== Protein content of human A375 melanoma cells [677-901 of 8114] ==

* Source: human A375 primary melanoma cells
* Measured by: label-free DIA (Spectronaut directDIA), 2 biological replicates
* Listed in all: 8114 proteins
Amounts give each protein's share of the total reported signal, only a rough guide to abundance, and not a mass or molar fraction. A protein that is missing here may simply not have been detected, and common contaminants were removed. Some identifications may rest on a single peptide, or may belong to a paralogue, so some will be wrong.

Rank	Gene	Description	Abundance (ppm)
677	IPO5	Importin-5	300
678	DDX21	Nucleolar RNA helicase 2	290
679	LGALS3	Galectin-3	290
680	SFXN1	Sideroflexin-1	290
681	SARNP	SAP domain-containing ribonucleoprotein	290
682	ERP44	Endoplasmic reticulum resident protein 44	290
683	SRSF10	Serine/arginine-rich splicing factor 10	290
684	ACO2	Aconitate hydratase, mitochondrial	290
685	DCTN2	Dynactin subunit 2	290
686	SNRPA1	U2 small nuclear ribonucleoprotein A'	290
687	PAFAH1B1	Platelet-activating factor acetylhydrolase IB subunit beta	290
688	PPM1G	Protein phosphatase 1G	290
689	RPS23	Small ribosomal subunit protein uS12	290
690	DCPS	m7GpppX diphosphatase	290
691	CAST	Calpastatin	290
692	NDUFA5	NADH dehydrogenase [ubiquinone] 1 alpha subcomplex subunit 5	290
693	DARS1	Aspartate--tRNA ligase, cytoplasmic	290
694	DUT	Deoxyuridine 5'-triphosphate nucleotidohydrolase, mitochondrial	290
695	ANTXR2	Anthrax toxin receptor 2	290
696	CCAR2	Cell cycle and apoptosis regulator protein 2	290
697	NPEPPS	Puromycin-sensitive aminopeptidase	290
698	GALNT2	Polypeptide N-acetylgalactosaminyltransferase 2	290
699	DNM1L	Dynamin-1-like protein	280
700	FABP5	Fatty acid-binding protein 5	280
701	NFATC4	Nuclear factor of activated T-cells, cytoplasmic 4	280
702	NQO1	NAD(P)H dehydrogenase [quinone] 1	280
703	PSMC2	26S proteasome regulatory subunit 7	280
704	NDUFV1	NADH dehydrogenase [ubiquinone] flavoprotein 1, mitochondrial	280
705	ALYREF	THO complex subunit 4	280
706	MTSS1	Protein MTSS 1	280
707	PYCR1	Pyrroline-5-carboxylate reductase 1, mitochondrial	280
708	CPSF6	Cleavage and polyadenylation specificity factor subunit 6	280
709	HEXB	Beta-hexosaminidase subunit beta	280
710	ENSA	Alpha-endosulfine	280
711	TOMM34	Mitochondrial import receptor subunit TOM34	280
712	RCN2	Reticulocalbin-2	280
713	BUB3	Mitotic checkpoint protein BUB3	280
714	PSMB5	Proteasome subunit beta type-5	280
715	NDUFS2	NADH dehydrogenase [ubiquinone] iron-sulfur protein 2, mitochondrial	280
716	RTCB	RNA-splicing ligase RtcB homolog	280
717	PPIF	Peptidyl-prolyl cis-trans isomerase F, mitochondrial	280
718	FUBP3	Far upstream element-binding protein 3	280
719	ATP5F1C	ATP synthase F(1) complex subunit gamma, mitochondrial	280
720	API5	Apoptosis inhibitor 5	280
721	RO60	RNA-binding protein RO60	280
722	ARPC4	Actin-related protein 2/3 complex subunit 4	280
723	XPOT	Exportin-T	280
724	TKFC	Triokinase/FMN cyclase	280
725	UQCRFS1	Cytochrome b-c1 complex subunit Rieske, mitochondrial	280
726	RAI1	Retinoic acid-induced protein 1	270
727	CPOX	Oxygen-dependent coproporphyrinogen-III oxidase, mitochondrial	270
728	NAP1L4	Nucleosome assembly protein 1-like 4	270
729	TFG	Protein TFG	270
730	PSMD8	26S proteasome non-ATPase regulatory subunit 8	270
731	PFDN6	Prefoldin subunit 6	270
732	RPL37A	Large ribosomal subunit protein eL43	270
733	RAVER1	Ribonucleoprotein PTB-binding 1	270
734	RPRD1B	Regulation of nuclear pre-mRNA domain-containing protein 1B	270
735	SF3A3	Splicing factor 3A subunit 3	270
736	FKBP3	Peptidyl-prolyl cis-trans isomerase FKBP3	270
737	FARSA	Phenylalanine--tRNA ligase alpha subunit	270
738	CSTF2T	Cleavage stimulation factor subunit 2 tau variant	270
739	TCOF1	Treacle protein	270
740	CIAPIN1	Anamorsin	270
741	PSMD6	26S proteasome non-ATPase regulatory subunit 6	270
742	SEPTIN9	Septin-9	270
743	BCCIP	BRCA2 and CDKN1A-interacting protein	270
744	GSS	Glutathione synthetase	270
745	ALDH18A1	Delta-1-pyrroline-5-carboxylate synthase	270
746	CD44	CD44 antigen	260
747	ASH2L	Set1/Ash2 histone methyltransferase complex subunit ASH2	260
748	RPL26	Large ribosomal subunit protein uL24	260
749	CTSZ	Cathepsin Z	260
750	DDOST	Dolichyl-diphosphooligosaccharide--protein glycosyltransferase 48 kDa subunit	260
751	PSMD3	26S proteasome non-ATPase regulatory subunit 3	260
752	COPG1	Coatomer subunit gamma-1	260
753	GOT1	Aspartate aminotransferase, cytoplasmic	260
754	PPP1CB	Serine/threonine-protein phosphatase PP1-beta catalytic subunit	260
755	NIT2	Omega-amidase NIT2	260
756	IPO7	Importin-7	260
757	RALY	RNA-binding protein Raly	260
758	PFN2	Profilin-2	260
759	MAPRE1	Microtubule-associated protein RP/EB family member 1	260
760	EFHD2	EF-hand domain-containing protein D2	260
761	ATP5MK	ATP synthase F(0) complex subunit k, mitochondrial	260
762	TARDBP	TAR DNA-binding protein 43	250
763	UPF1	Regulator of nonsense transcripts 1	250
764	EIF4E	Eukaryotic translation initiation factor 4E	250
765	CSTF2	Cleavage stimulation factor subunit 2	250
766	SLC25A4	ADP/ATP translocase 1	250
767	HSP90AB4P	Putative heat shock protein HSP 90-beta 4	250
768	SEC13	Protein SEC13 homolog	250
769	EIF2A	Eukaryotic translation initiation factor 2A	250
770	NSF	Vesicle-fusing ATPase	250
771	LAP3	Cytosol aminopeptidase	250
772	LTA4H	Leukotriene A-4 hydrolase	250
773	ENTPD1	Ectonucleoside triphosphate diphosphohydrolase 1	250
774	UBE2V2	Ubiquitin-conjugating enzyme E2 variant 2	250
775	ARPC3	Actin-related protein 2/3 complex subunit 3	250
776	BCLAF1	Bcl-2-associated transcription factor 1	250
777	HPRT1	Hypoxanthine-guanine phosphoribosyltransferase	250
778	LRRC59	Leucine-rich repeat-containing protein 59	250
779	RPL36A	Large ribosomal subunit protein eL42	250
780	PLS3	Plastin-3	250
781	ATP5ME	ATP synthase F(0) complex subunit e, mitochondrial	250
782	FLNB	Filamin-B	250
783	PSMD2	26S proteasome non-ATPase regulatory subunit 2	250
784	CAT	Catalase	250
785	MAPK1	Mitogen-activated protein kinase 1	250
786	EIF3M	Eukaryotic translation initiation factor 3 subunit M	250
787	CHMP5	Charged multivesicular body protein 5	250
788	RPS27	Small ribosomal subunit protein eS27	250
789	SRRT	Serrate RNA effector molecule homolog	250
790	LMAN2	Vesicular integral-membrane protein VIP36	250
791	IGF2BP3	Insulin-like growth factor 2 mRNA-binding protein 3	250
792	YME1L1	ATP-dependent zinc metalloprotease YME1L1	250
793	CYCS	Cytochrome c	250
794	NDUFS5	NADH dehydrogenase [ubiquinone] iron-sulfur protein 5	240
795	COPZ1	Coatomer subunit zeta-1	240
796	GPD2	Glycerol-3-phosphate dehydrogenase, mitochondrial	240
797	GPX1	Glutathione peroxidase 1	240
798	MYL6	Myosin light polypeptide 6	240
799	LSM8	U6 snRNA-associated Sm-like protein LSm8	240
800	IQGAP1	Ras GTPase-activating-like protein IQGAP1	240
801	SNX1	Sorting nexin-1	240
802	UGGT1	UDP-glucose:glycoprotein glucosyltransferase 1	240
803	ZRANB2	Zinc finger Ran-binding domain-containing protein 2	240
804	NOP56	Nucleolar protein 56	240
805	PC	Pyruvate carboxylase, mitochondrial	240
806	TNPO1	Transportin-1	240
807	REXO2	Oligoribonuclease, mitochondrial	240
808	EIF3G	Eukaryotic translation initiation factor 3 subunit G	240
809	TXNDC5	Thioredoxin domain-containing protein 5	240
810	U2AF1	Splicing factor U2AF 35 kDa subunit	240
811	ATP2A2	Sarcoplasmic/endoplasmic reticulum calcium ATPase 2	240
812	PGM1	Phosphoglucomutase-1	240
813	RAB2A	Ras-related protein Rab-2A	240
814	NSFL1C	NSFL1 cofactor p47	240
815	AKR7A2	Aflatoxin B1 aldehyde reductase member 2	240
816	PFAS	Phosphoribosylformylglycinamidine synthase	240
817	PSME3	Proteasome activator complex subunit 3	240
818	PFKP	ATP-dependent 6-phosphofructokinase, platelet type	240
819	XPO1	Exportin-1	240
820	DDX6	Probable ATP-dependent RNA helicase DDX6	240
821	NUP93	Nuclear pore complex protein Nup93	240
822	EIF3B	Eukaryotic translation initiation factor 3 subunit B	240
823	VPS35	Vacuolar protein sorting-associated protein 35	240
824	PSMD13	26S proteasome non-ATPase regulatory subunit 13	240
825	ACIN1	Apoptotic chromatin condensation inducer in the nucleus	240
826	ADAR	Double-stranded RNA-specific adenosine deaminase	240
827	UGP2	UTP--glucose-1-phosphate uridylyltransferase	240
828	NDUFAB1	Acyl carrier protein, mitochondrial	240
829	SEPTIN2	Septin-2	240
830	ISG20L2	Interferon-stimulated 20 kDa exonuclease-like 2	240
831	PABPN1	Polyadenylate-binding protein 2	240
832	GLO1	Lactoylglutathione lyase	240
833	NDUFB4	NADH dehydrogenase [ubiquinone] 1 beta subcomplex subunit 4	240
834	UBA3	NEDD8-activating enzyme E1 catalytic subunit	230
835	UQCRB	Cytochrome b-c1 complex subunit 7	230
836	PDCD6IP	Programmed cell death 6-interacting protein	230
837	BZW2	eIF5-mimic protein 1	230
838	SF3A1	Splicing factor 3A subunit 1	230
839	GAR1	H/ACA ribonucleoprotein complex subunit 1	230
840	DPYSL2	Dihydropyrimidinase-related protein 2	230
841	LSM3	U6 snRNA-associated Sm-like protein LSm3	230
842	RAD23A	UV excision repair protein RAD23 homolog A	230
843	TMEM109	Voltage-gated monoatomic cation channel TMEM109	230
844	TPR	Nucleoprotein TPR	230
845	PSMD1	26S proteasome non-ATPase regulatory subunit 1	230
846	FRMD4A	FERM domain-containing protein 4A	230
847	GNL3	Guanine nucleotide-binding protein-like 3	230
848	SSR4	Translocon-associated protein subunit delta	230
849	AP2A1	AP-2 complex subunit alpha-1	230
850	NDUFA8	NADH dehydrogenase [ubiquinone] 1 alpha subcomplex subunit 8	230
851	SH3KBP1	SH3 domain-containing kinase-binding protein 1	230
852	SUCLG1	Succinate--CoA ligase [ADP/GDP-forming] subunit alpha, mitochondrial	230
853	LYPLA2	Acyl-protein thioesterase 2	230
854	PSMC1	26S proteasome regulatory subunit 4	230
855	ATP5PB	ATP synthase peripheral stalk subunit b, mitochondrial	230
856	TIAL1	Nucleolysin TIAR	230
857	NHP2	H/ACA ribonucleoprotein complex subunit 2	230
858	PDAP1	28 kDa heat- and acid-stable phosphoprotein	230
859	DDX27	Probable ATP-dependent RNA helicase DDX27	230
860	CAPN2	Calpain-2 catalytic subunit	230
861	WDR77	Methylosome protein WDR77	230
862	SRP68	Signal recognition particle subunit SRP68	230
863	CDV3	Protein CDV3 homolog	230
864	OLA1	Obg-like ATPase 1	220
865	NOP2	28S rRNA (cytosine(4447)-C(5))-methyltransferase	220
866	PLAA	Phospholipase A-2-activating protein	220
867	DBNL	Drebrin-like protein	220
868	PSME2	Proteasome activator complex subunit 2	220
869	ACADM	Medium-chain specific acyl-CoA dehydrogenase, mitochondrial	220
870	COA6	Cytochrome c oxidase assembly factor 6 homolog	220
871	FTSJ3	pre-rRNA 2'-O-ribose RNA methyltransferase FTSJ3	220
872	PAGE2B/PAGE2	Putative G antigen family E member 3	220
873	TBCB	Tubulin-folding cofactor B	220
874	MCM3	DNA replication licensing factor MCM3	220
875	HM13	Signal peptide peptidase	220
876	NOLC1	Nucleolar and coiled-body phosphoprotein 1	220
877	CARM1	Histone-arginine methyltransferase CARM1	220
878	DLD	Dihydrolipoyl dehydrogenase, mitochondrial	220
879	EIF3F	Eukaryotic translation initiation factor 3 subunit F	220
880	ENOPH1	Enolase-phosphatase E1	220
881	EIF4G1	Eukaryotic translation initiation factor 4 gamma 1	220
882	FXR2	RNA-binding protein FXR2	220
883	PDCD5	Programmed cell death protein 5	220
884	SCCPDH	Saccharopine dehydrogenase-like oxidoreductase	220
885	ACTR1A	Alpha-centractin	220
886	COASY	Bifunctional coenzyme A synthase	220
887	EIF5	Eukaryotic translation initiation factor 5	220
888	CD2AP	CD2-associated protein	220
889	TRIM25	E3 ubiquitin/ISG15 ligase TRIM25	220
890	GNPDA1	Glucosamine-6-phosphate deaminase 1	220
891	CLNS1A	Methylosome subunit pICln	220
892	SART3	Spliceosome associated factor 3, U4/U6 recycling protein	210
893	PRPF4	U4/U6 small nuclear ribonucleoprotein Prp4	210
894	ARL3	ADP-ribosylation factor-like protein 3	210
895	XRN2	5'-3' exoribonuclease 2	210
896	HNRNPLL	Heterogeneous nuclear ribonucleoprotein L-like	210
897	ATP6V1A	V-type proton ATPase catalytic subunit A	210
898	MAP2K2	Dual specificity mitogen-activated protein kinase kinase 2	210
899	MYH9	Myosin-9	210
900	ERO1A	ERO1-like protein alpha	210
901	RTRAF	RNA transcription, translation and transport factor protein	210